**Peroxisomal leader peptide-processing protease (Tysnd1), Rattus norvegicus**

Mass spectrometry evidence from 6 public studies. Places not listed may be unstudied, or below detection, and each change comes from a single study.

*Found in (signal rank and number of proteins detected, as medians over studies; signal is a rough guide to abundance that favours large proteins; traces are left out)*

• liver; #2400 of 4100 (5 studies, 1600 to 3500)
• kidney tubules; #3600 of 5900 (1 study)
• glomerulus; #4300 of 6200 (1 study)